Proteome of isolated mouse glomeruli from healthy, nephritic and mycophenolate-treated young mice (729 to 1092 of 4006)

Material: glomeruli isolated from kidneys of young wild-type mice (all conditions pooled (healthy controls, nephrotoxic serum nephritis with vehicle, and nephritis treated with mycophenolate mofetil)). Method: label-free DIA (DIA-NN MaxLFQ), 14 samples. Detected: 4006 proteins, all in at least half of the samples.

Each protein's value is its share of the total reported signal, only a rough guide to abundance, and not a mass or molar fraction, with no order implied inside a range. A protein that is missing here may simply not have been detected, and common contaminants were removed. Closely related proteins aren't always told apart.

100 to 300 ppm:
Abat (4-aminobutyrate aminotransferase, mitochondrial) [P61922]; Abcb8 (Mitochondrial potassium channel ATP-binding subunit) [Q9CXJ4]; Abcf1 (ATP-binding cassette sub-family F member 1) [Q6P542]; Acad8 (Isobutyryl-CoA dehydrogenase, mitochondrial) [Q9D7B6]; Acnat1 (Acyl-coenzyme A amino acid N-acyltransferase 1) [A2AKK5]; Acp6 (Lysophosphatidic acid phosphatase type 6) [Q8BP40]; Actg2 (Actin, gamma-enteric smooth muscle) [P63268]; Add1 (Alpha-adducin) [Q9QYC0]; Adh5 (Alcohol dehydrogenase class-3) [P28474]; Agk (Acylglycerol kinase, mitochondrial) [Q9ESW4]; Agxt2 (Alanine--glyoxylate aminotransferase 2, mitochondrial) [Q3UEG6]; Ak1 (Adenylate kinase isoenzyme 1) [Q9R0Y5]; Akr7a2 (Aflatoxin B1 aldehyde reductase member 2) [Q8CG76]; Alcam (CD166 antigen) [Q61490]; Aldh7a1 (Alpha-aminoadipic semialdehyde dehydrogenase) [Q9DBF1]; Angel2 (Protein angel homolog 2) [Q8K1C0]; Ank3 (Ankyrin-3) [G5E8K5]; Ano1 (Anoctamin-1) [Q8BHY3].
Ano6 (Anoctamin-6) [Q6P9J9]; Aoc3 (Amine oxidase [copper-containing] 3) [O70423]; Ap2a2 (AP-2 complex subunit alpha-2) [P17427]; Ap3b1 (AP-3 complex subunit beta-1) [Q9Z1T1]; Api5 (Apoptosis inhibitor 5) [O35841]; Apoe (Apolipoprotein E) [P08226]; Arf6 (ADP-ribosylation factor 6) [P62331]; Arhgap1 (Rho GTPase-activating protein 1) [Q5FWK3]; Arhgdia (Rho GDP-dissociation inhibitor 1) [Q99PT1]; Arhgef7 (Rho guanine nucleotide exchange factor 7) [Q9ES28]; Arl8b (ADP-ribosylation factor-like protein 8B) [Q9CQW2]; Arpc2 (Actin-related protein 2/3 complex subunit 2) [Q9CVB6]; Asah1 (Acid ceramidase) [Q9WV54]; Asl (Argininosuccinate lyase) [Q91YI0]; Atad1 (Outer mitochondrial transmembrane helix translocase) [Q9D5T0]; Atox1 (Copper transport protein ATOX1) [O08997]; Atp5mf (ATP synthase F(0) complex subunit f, mitochondrial) [P56135]; Atp5mj (ATP synthase F(0) complex subunit j, mitochondrial) [P56379].
Atp6v1b2 (V-type proton ATPase subunit B, brain isoform) [P62814]; B2m (Beta-2-microglobulin) [P01887]; Bcap31 (B-cell receptor-associated protein 31) [Q61335]; Bckdhb (2-oxoisovalerate dehydrogenase subunit beta, mitochondrial) [Q6P3A8]; Bgn (Biglycan) [P28653]; Birc6 (Dual E2 ubiquitin-conjugating enzyme/E3 ubiquitin-protein ligase BIRC6) [O88738]; Bst2 (Bone marrow stromal antigen 2) [Q8R2Q8]; C3 (Complement C3) [P01027]; Ca15 (Carbonic anhydrase 15) [Q99N23]; Cacna2d1 (Voltage-dependent calcium channel subunit alpha-2/delta-1) [O08532]; Cand1 (Cullin-associated NEDD8-dissociated protein 1) [Q6ZQ38]; Cast (Calpastatin) [P51125]; Cav1 (Caveolin-1) [P49817]; Cavin1 (Caveolae-associated protein 1) [O54724]; Ccdc90b (Coiled-coil domain-containing protein 90B, mitochondrial) [Q8C3X2]; Cct3 (T-complex protein 1 subunit gamma) [P80318]; Cd200 (OX-2 membrane glycoprotein) [O54901]; Cd36 (Platelet glycoprotein 4) [Q08857].
Cd81 (CD81 antigen) [P35762]; Cdh16 (Cadherin-16) [O88338]; Cdh5 (Cadherin-5) [P55284]; Cers5 (Ceramide synthase 5) [Q9D6K9]; Chchd4 (Mitochondrial intermembrane space import and assembly protein 40) [Q8VEA4]; Chchd6 (MICOS complex subunit Mic25) [Q91VN4]; Chd4 (Chromodomain-helicase-DNA-binding protein 4) [Q6PDQ2]; Chpt1 (Cholinephosphotransferase 1) [Q8C025]; Ckm (Creatine kinase M-type) [P07310]; Clic1 (Chloride intracellular channel protein 1) [Q9Z1Q5]; Clint1 (Clathrin interactor 1) [Q99KN9]; Clpb (Mitochondrial disaggregase) [Q60649]; Clptm1 (Putative lipid scramblase CLPTM1) [Q8VBZ3]; Clta (Clathrin light chain A) [O08585]; Cmpk1 (UMP-CMP kinase) [Q9DBP5]; Cndp2 (Cytosolic non-specific dipeptidase) [Q9D1A2]; Cnn2 (Calponin-2) [Q08093]; Col5a2 (Collagen alpha-2(V) chain) [Q3U962].
Copb1 (Coatomer subunit beta) [Q9JIF7]; Copb2 (Coatomer subunit beta') [O55029]; Copg1 (Coatomer subunit gamma-1) [Q9QZE5]; Coro1b (Coronin-1B) [Q9WUM3]; Coro2a (Coronin-2A) [Q8C0P5]; Cox15 (Heme A synthase COX15) [Q8BJ03]; Cp (Ceruloplasmin) [Q61147]; Cpt2 (Carnitine O-palmitoyltransferase 2, mitochondrial) [P52825]; Creb1 (Cyclic AMP-responsive element-binding protein 1) [Q01147]; Cryl1 (Lambda-crystallin homolog) [Q99KP3]; Cse1l (Exportin-2) [Q9ERK4]; Cth (Cystathionine gamma-lyase) [Q8VCN5]; Ctnnd1 (Catenin delta-1) [P30999]; Ctsb (Cathepsin B) [P10605]; Cubn (Cubilin) [Q9JLB4]; Cxadr (Coxsackievirus and adenovirus receptor homolog) [P97792]; Cycs (Cytochrome c, somatic) [P62897]; Cyp20a1 (Cytochrome P450 20A1) [Q8BKE6].
Dag1 (Dystroglycan 1) [Q62165]; Dctn2 (Dynactin subunit 2) [Q99KJ8]; Dctn3 (Dynactin subunit 3) [Q9Z0Y1]; Ddb1 (DNA damage-binding protein 1) [Q3U1J4]; Ddx1 (ATP-dependent RNA helicase DDX1) [Q91VR5]; Ddx19a (ATP-dependent RNA helicase DDX19A) [Q61655]; Ddx21 (Nucleolar RNA helicase 2) [Q9JIK5]; Des (Desmin) [P31001]; Dguok (Deoxyguanosine kinase, mitochondrial) [Q9QX60]; Dkc1 (H/ACA ribonucleoprotein complex subunit DKC1) [Q9ESX5]; Dnajb11 (DnaJ homolog subfamily B member 11) [Q99KV1]; Dnajc3 (DnaJ homolog subfamily C member 3) [Q91YW3]; Dync1i2 (Cytoplasmic dynein 1 intermediate chain 2) [O88487]; Dync1li1 (Cytoplasmic dynein 1 light intermediate chain 1) [Q8R1Q8]; Eif2s1 (Eukaryotic translation initiation factor 2 subunit 1) [Q6ZWX6]; Eif3b (Eukaryotic translation initiation factor 3 subunit B) [Q8JZQ9]; Eif3g (Eukaryotic translation initiation factor 3 subunit G) [Q9Z1D1]; Eif3j1/Eif3j2 (Eukaryotic translation initiation factor 3 subunit J-A) [Q3UGC7].
Eif3l (Eukaryotic translation initiation factor 3 subunit L) [Q8QZY1]; Eif4b (Eukaryotic translation initiation factor 4B) [Q8BGD9]; Emb (Embigin) [P21995]; Emc1 (ER membrane protein complex subunit 1) [Q8C7X2]; Emc7 (Endoplasmic reticulum membrane protein complex subunit 7) [Q9EP72]; Emc8 (ER membrane protein complex subunit 8) [O70378]; Epb41l1 (Band 4.1-like protein 1) [Q9Z2H5]; Epb41l3 (Band 4.1-like protein 3) [Q9WV92]; Eprs1 (Bifunctional glutamate/proline--tRNA ligase) [Q8CGC7]; Erap1 (Endoplasmic reticulum aminopeptidase 1) [Q9EQH2]; Erlin1 (Erlin-1) [Q91X78]; Erp29 (Endoplasmic reticulum resident protein 29) [P57759]; Esd (S-formylglutathione hydrolase) [Q9R0P3]; Esyt1 (Extended synaptotagmin-1) [Q3U7R1]; Esyt2 (Extended synaptotagmin-2) [Q3TZZ7]; Fah (Fumarylacetoacetase) [P35505]; Fga (Fibrinogen alpha chain) [E9PV24]; Fis1 (Mitochondrial fission 1 protein) [Q9CQ92].
Fkbp1a (Peptidyl-prolyl cis-trans isomerase FKBP1A) [P26883]; Fn1 (Fibronectin) [P11276]; Ganab (Neutral alpha-glucosidase AB) [Q8BHN3]; Gatm (Glycine amidinotransferase, mitochondrial) [Q9D964]; Ghitm (Growth hormone-inducible transmembrane protein) [Q91VC9]; Gk (Glycerol kinase) [Q64516]; Glrx3 (Glutaredoxin-3) [Q9CQM9]; Glyr1 (Cytokine-like nuclear factor N-PAC) [Q922P9]; Gpd2 (Glycerol-3-phosphate dehydrogenase, mitochondrial) [Q64521]; Gpx1 (Glutathione peroxidase 1) [P11352]; Gpx4 (Phospholipid hydroperoxide glutathione peroxidase GPX4) [O70325]; Grb2 (Growth factor receptor-bound protein 2) [Q60631]; Gspt1 (Eukaryotic peptide chain release factor GTP-binding subunit ERF3A) [Q8R050]; H1-1 (Histone H1.1) [P43275]; H2-D1 (H-2 class I histocompatibility antigen, D-B alpha chain) [P01899]; Hdgfl3 (Hepatoma-derived growth factor-related protein 3) [Q9JMG7]; Hm13 (Signal peptide peptidase) [Q9D8V0]; Hmgb3 (High mobility group protein B3) [O54879].
Hmgcs2 (Hydroxymethylglutaryl-CoA synthase, mitochondrial) [P54869]; Hmgn3 (High mobility group nucleosome-binding domain-containing protein 3) [Q9DCB1]; Hnrnpa0 (Heterogeneous nuclear ribonucleoprotein A0) [Q9CX86]; Hnrnph1 (Heterogeneous nuclear ribonucleoprotein H) [O35737]; Hoga1 (4-hydroxy-2-oxoglutarate aldolase, mitochondrial) [Q9DCU9]; Hpcal1 (Hippocalcin-like protein 1) [P62748]; Hras (GTPase HRas) [Q61411]; Hsd17b11 (Estradiol 17-beta-dehydrogenase 11) [Q9EQ06]; Hspa12a (Heat shock 70 kDa protein 12A) [Q8K0U4]; Hspa1b (Heat shock 70 kDa protein 1B) [P17879]; Hspa4 (Heat shock 70 kDa protein 4) [Q61316]; Hyou1 (Hypoxia up-regulated protein 1) [Q9JKR6]; Icam1 (Intercellular adhesion molecule 1) [P13597]; Ifitm3 (Interferon-induced transmembrane protein 3) [Q9CQW9]; Ist1 (IST1 homolog) [Q9CX00]; Itga9 (Integrin alpha-9) [B8JK39]; Itgb5 (Integrin beta-5) [O70309]; Itpr1 (Inositol 1,4,5-trisphosphate-gated calcium channel ITPR1) [P11881].
Jam3 (Junctional adhesion molecule C) [Q9D8B7]; Kank3 (KN motif and ankyrin repeat domain-containing protein 3) [Q9Z1P7]; Kcnj10 (ATP-sensitive inward rectifier potassium channel 10) [Q9JM63]; Khsrp (Far upstream element-binding protein 2) [Q3U0V1]; Kif5b (Kinesin-1 heavy chain) [Q61768]; Kmo (Kynurenine 3-monooxygenase) [Q91WN4]; Krt18 (Keratin, type I cytoskeletal 18) [P05784]; Krt7 (Keratin, type II cytoskeletal 7) [Q9DCV7]; Krt8 (Keratin, type II cytoskeletal 8) [P11679]; Lama3 (Laminin subunit alpha-3) [Q61789]; Lama4 (Laminin subunit alpha-4) [P97927]; Lamp2 (Lysosome-associated membrane glycoprotein 2) [P17047]; Lamtor1 (Ragulator complex protein LAMTOR1) [Q9CQ22]; Lemd2 (LEM domain-containing protein 2) [Q6DVA0]; Lgals1 (Galectin-1) [P16045]; Lman2 (Vesicular integral-membrane protein VIP36) [Q9DBH5]; Lmnb2 (Lamin-B2) [P21619]; Lonp1 (Lon protease homolog, mitochondrial) [Q8CGK3].
Lpcat3 (Lysophospholipid acyltransferase 5) [Q91V01]; Lrba (Lipopolysaccharide-responsive and beige-like anchor protein) [Q9ESE1]; Lrp1 (Prolow-density lipoprotein receptor-related protein 1) [Q91ZX7]; Lyn (Tyrosine-protein kinase Lyn) [P25911]; Macf1 (Microtubule-actin cross-linking factor 1, isoforms 1/2/3/4) [Q9QXZ0]; Macroh2a2 (Core histone macro-H2A.2) [Q8CCK0]; Manf (Mesencephalic astrocyte-derived neurotrophic factor) [Q9CXI5]; Maoa (Amine oxidase [flavin-containing] A) [Q64133]; Mapre1 (Microtubule-associated protein RP/EB family member 1) [Q61166]; Mapt (Microtubule-associated protein tau) [P10637]; Matr3 (Matrin-3) [Q8K310]; Mbl2 (Mannose-binding protein C) [P41317]; Mcam (Cell surface glycoprotein MUC18) [Q8R2Y2]; Mccc2 (Methylcrotonoyl-CoA carboxylase beta chain, mitochondrial) [Q3ULD5]; Mfge8 (Lactadherin) [P21956]; Mlec (Malectin) [Q6ZQI3]; Mmut (Methylmalonyl-CoA mutase, mitochondrial) [P16332]; Mpp1 (55 kDa erythrocyte membrane protein) [P70290].
Mrpl24 (Large ribosomal subunit protein uL24m) [Q9CQ06]; Mrps5 (Small ribosomal subunit protein uS5m) [Q99N87]; Mtch1 (Mitochondrial carrier homolog 1) [Q791T5]; Mtnd4 (NADH-ubiquinone oxidoreductase chain 4) [P03911]; Mtx1 (Metaxin-1) [P47802]; Mvp (Major vault protein) [Q9EQK5]; Myadm (Myeloid-associated differentiation marker) [O35682]; Naalad2 (N-acetylated-alpha-linked acidic dipeptidase 2) [Q9CZR2]; Nap1l4 (Nucleosome assembly protein 1-like 4) [Q78ZA7]; Napa (Alpha-soluble NSF attachment protein) [Q9DB05]; Napg (Gamma-soluble NSF attachment protein) [Q9CWZ7]; Nckap1 (Nck-associated protein 1) [P28660]; Ncln (BOS complex subunit NCLN) [Q8VCM8]; Ncstn (Nicastrin) [P57716]; Ndufa11 (NADH dehydrogenase [ubiquinone] 1 alpha subcomplex subunit 11) [Q9D8B4]; Ndufa9 (NADH dehydrogenase [ubiquinone] 1 alpha subcomplex subunit 9, mitochondrial) [Q9DC69]; Ndufs3 (NADH dehydrogenase [ubiquinone] iron-sulfur protein 3, mitochondrial) [Q9DCT2]; Ndufs8 (NADH dehydrogenase [ubiquinone] iron-sulfur protein 8, mitochondrial) [Q8K3J1].
Nhp2 (H/ACA ribonucleoprotein complex subunit 2) [Q9CRB2]; Nit1 (Deaminated glutathione amidase) [Q8VDK1]; Nme1 (Nucleoside diphosphate kinase A) [P15532]; Nme2 (Nucleoside diphosphate kinase B) [Q01768]; Nolc1 (Nucleolar and coiled-body phosphoprotein 1) [E9Q5C9]; Nop56 (Nucleolar protein 56) [Q9D6Z1]; Npnt (Nephronectin) [Q91V88]; Nudc (Nuclear migration protein nudC) [O35685]; Nudt19 (Acyl-coenzyme A diphosphatase NUDT19) [P11930]; Numa1 (Nuclear mitotic apparatus protein 1) [E9Q7G0]; Pa2g4 (Proliferation-associated protein 2G4) [P50580]; Pacsin2 (Protein kinase C and casein kinase substrate in neurons protein 2) [Q9WVE8]; Paics (Bifunctional phosphoribosylaminoimidazole carboxylase/phosphoribosylaminoimidazole succinocarboxamide synthetase) [Q9DCL9]; Pak2 (Serine/threonine-protein kinase PAK 2) [Q8CIN4]; Pccb (Propionyl-CoA carboxylase beta chain, mitochondrial) [Q99MN9]; Pdcd6ip (Programmed cell death 6-interacting protein) [Q9WU78]; Pdhx (Pyruvate dehydrogenase protein X component, mitochondrial) [Q8BKZ9]; Pgam1 (Phosphoglycerate mutase 1) [Q9DBJ1].
Pip4k2a (Phosphatidylinositol 5-phosphate 4-kinase type-2 alpha) [O70172]; Pipox (Peroxisomal sarcosine oxidase) [Q9D826]; Pkp4 (Plakophilin-4) [Q68FH0]; Plpbp (Pyridoxal phosphate homeostasis protein) [Q9Z2Y8]; Plscr3 (Phospholipid scramblase 3) [Q9JIZ9]; Plxnb2 (Plexin-B2) [B2RXS4]; Polr2a (DNA-directed RNA polymerase II subunit RPB1) [P08775]; Por (NADPH--cytochrome P450 reductase) [P37040]; Ppp2cb (Serine/threonine-protein phosphatase 2A catalytic subunit beta isoform) [P62715]; Prdx4 (Peroxiredoxin-4) [O08807]; Prdx6 (Peroxiredoxin-6) [O08709]; Prkca (Protein kinase C alpha type) [P20444]; Prom1 (Prominin-1) [O54990]; Prpf19 (Pre-mRNA-processing factor 19) [Q99KP6]; Psap (Prosaposin) [Q61207]; Psip1 (PC4 and SFRS1-interacting protein) [Q99JF8]; Psma1 (Proteasome subunit alpha type-1) [Q9R1P4]; Psma3 (Proteasome subunit alpha type-3) [O70435].
Psma6 (Proteasome subunit alpha type-6) [Q9QUM9]; Psmc2 (26S proteasome regulatory subunit 7) [P46471]; Psmc5 (26S proteasome regulatory subunit 8) [P62196]; Psmc6 (26S proteasome regulatory subunit 10B) [P62334]; Psmd7 (26S proteasome non-ATPase regulatory subunit 7) [P26516]; Psme2 (Proteasome activator complex subunit 2) [P97372]; Ptbp3 (Polypyrimidine tract-binding protein 3) [Q8BHD7]; Ptges2 (Prostaglandin E synthase 2) [Q8BWM0]; Ptges3 (Prostaglandin E synthase 3) [Q9R0Q7]; Ptk7 (Inactive tyrosine-protein kinase 7) [Q8BKG3]; Ptms (Parathymosin) [Q9D0J8]; Pzp (Pregnancy zone protein) [Q61838]; Q91V76 (Ester hydrolase C11orf54 homolog); Qdpr (Dihydropteridine reductase) [Q8BVI4]; Rab21 (Ras-related protein Rab-21) [P35282]; Rab31 (Ras-related protein Rab-31) [Q921E2]; Rad23b (UV excision repair protein RAD23 homolog B) [P54728]; Rala (Ras-related protein Ral-A) [P63321].
Raly (RNA-binding protein Raly) [Q64012]; Rars1 (Arginine--tRNA ligase, cytoplasmic) [Q9D0I9]; Rasip1 (Ras-interacting protein 1) [Q3U0S6]; Rbbp4 (Histone-binding protein RBBP4) [Q60972]; Rbms2 (RNA-binding motif, single-stranded-interacting protein 2) [Q8VC70]; Rbmxl1 (RNA binding motif protein, X-linked-like-1) [Q91VM5]; Rcc1 (Regulator of chromosome condensation) [Q8VE37]; Reep5 (Receptor expression-enhancing protein 5) [Q60870]; Rhob (Rho-related GTP-binding protein RhoB) [P62746]; Rhog (Rho-related GTP-binding protein RhoG) [P84096]; Rhot1 (Mitochondrial Rho GTPase 1) [Q8BG51]; Rmdn1 (Regulator of microtubule dynamics protein 1) [Q9DCV4]; Rpl37a (Large ribosomal subunit protein eL43) [P61514]; Rpl4 (Large ribosomal subunit protein uL4) [Q9D8E6]; Rps13 (Small ribosomal subunit protein uS15) [P62301]; Rps21 (Small ribosomal subunit protein eS21) [Q9CQR2]; Rps8 (Small ribosomal subunit protein eS8) [P62242]; Rps9 (Small ribosomal subunit protein uS4) [Q6ZWN5].
RTRAF (RNA transcription, translation and transport factor protein) [Q9CQE8]; Ruvbl1 (RuvB-like 1) [P60122]; Scin (Scinderin) [Q60604]; Scpep1 (Retinoid-inducible serine carboxypeptidase) [Q920A5]; Sec22b (Vesicle-trafficking protein SEC22b) [O08547]; Sec61b (Protein transport protein Sec61 subunit beta) [Q9CQS8]; Sec62 (Translocation protein SEC62) [Q8BU14]; Sel1l (Protein sel-1 homolog 1) [Q9Z2G6]; Septin8 (Septin-8) [Q8CHH9]; Serpinb1a (Leukocyte elastase inhibitor A) [Q9D154]; Serpinb6 (Serpin B6) [Q60854]; Serpinh1 (Serpin H1) [P19324]; Set (Protein SET) [Q9EQU5]; Sf3b3 (Splicing factor 3B subunit 3) [Q921M3]; Sf3b6 (Splicing factor 3B subunit 6) [P59708]; Shank3 (SH3 and multiple ankyrin repeat domains protein 3) [Q4ACU6]; Skp1 (S-phase kinase-associated protein 1) [Q9WTX5]; Slc13a3 (Na(+)/dicarboxylate cotransporter 3) [Q91Y63].
Slc16a1 (Monocarboxylate transporter 1) [P53986]; Slc25a10 (Mitochondrial dicarboxylate carrier) [Q9QZD8]; Slc25a24 (Mitochondrial adenyl nucleotide antiporter SLC25A24) [Q8BMD8]; Slc43a2 (Large neutral amino acids transporter small subunit 4) [Q8CGA3]; Slc5a1 (Sodium/glucose cotransporter 1) [Q8C3K6]; Slmap (Sarcolemmal membrane-associated protein) [Q3URD3]; Smarca4 (SWI/SNF-related matrix-associated actin-dependent regulator of chromatin subfamily A member 4) [Q3TKT4]; Smarca5 (SWI/SNF-related matrix-associated actin-dependent regulator of chromatin subfamily A member 5) [Q91ZW3]; Smc1a (Structural maintenance of chromosomes protein 1A) [Q9CU62]; Smc3 (Structural maintenance of chromosomes protein 3) [Q9CW03]; Sorbs1 (Sorbin and SH3 domain-containing protein 1) [Q62417]; Spr (Sepiapterin reductase) [Q64105]; Sqor (Sulfide:quinone oxidoreductase, mitochondrial) [Q9R112]; Srsf3 (Serine/arginine-rich splicing factor 3) [P84104]; Srsf4 (Serine/arginine-rich splicing factor 4) [Q8VE97]; St13 (Hsc70-interacting protein) [Q99L47]; Stoml2 (Stomatin-like protein 2, mitochondrial) [Q99JB2]; Stx4 (Syntaxin-4) [P70452].
Stx7 (Syntaxin-7) [O70439]; Stxbp1 (Syntaxin-binding protein 1) [O08599]; Sult1c2 (Sulfotransferase 1C2) [Q9D939]; Suox (Sulfite oxidase, mitochondrial) [Q8R086]; Synpo (Synaptopodin) [Q8CC35]; Tagln (Transgelin) [P37804]; Tagln2 (Transgelin-2) [Q9WVA4]; Tcp1 (T-complex protein 1 subunit alpha) [P11983]; Tfam (Transcription factor A, mitochondrial) [P40630]; Tfrc (Transferrin receptor protein 1) [Q62351]; Tgfbi (Transforming growth factor-beta-induced protein ig-h3) [P82198]; Tgoln1 (Trans-Golgi network integral membrane protein 1) [Q62313]; Thrap3 (Thyroid hormone receptor-associated protein 3) [Q569Z6]; Thsd4 (Thrombospondin type-1 domain-containing protein 4) [Q3UTY6]; Timm44 (Mitochondrial import inner membrane translocase subunit TIM44) [O35857]; Timm50 (Mitochondrial import inner membrane translocase subunit TIM50) [Q9D880]; Tln2 (Talin-2) [Q71LX4]; Tmco1 (Calcium load-activated calcium channel) [Q921L3].
Tmed4 (Transmembrane emp24 domain-containing protein 4) [Q8R1V4]; Tmem30a (Cell cycle control protein 50A) [Q8VEK0]; Tmt1b (Thiol S-methyltransferase TMT1B) [Q9DD20]; Tmx2 (Thioredoxin-related transmembrane protein 2) [Q9D710]; Tns3 (Tensin-3) [Q5SSZ5]; Tomm40 (Mitochondrial import receptor subunit TOM40 homolog) [Q9QYA2]; Tomm70 (Mitochondrial import receptor subunit TOM70) [Q9CZW5]; Top2b (DNA topoisomerase 2-beta) [Q64511]; Tpm3 (Tropomyosin alpha-3 chain) [P21107]; Tpr (Nucleoprotein TPR) [F6ZDS4]; Trappc3 (Trafficking protein particle complex subunit 3) [O55013]; Trim28 (Transcription intermediary factor 1-beta) [Q62318]; Twf1 (Twinfilin-1) [Q91YR1]; Txndc5 (Thioredoxin domain-containing protein 5) [Q91W90]; Ubtf (Nucleolar transcription factor 1) [P25976]; Ugt1a7 (UDP-glucuronosyltransferase 1A7) [Q6ZQM8]; Upf1 (Regulator of nonsense transcripts 1) [Q9EPU0]; Vamp3 (Vesicle-associated membrane protein 3) [P63024].
Vps35 (Vacuolar protein sorting-associated protein 35) [Q9EQH3]; Vwa8 (von Willebrand factor A domain-containing protein 8) [Q8CC88]; Ybx1 (Y-box-binding protein 1) [P62960]; Zfr (Zinc finger RNA-binding protein) [O88532].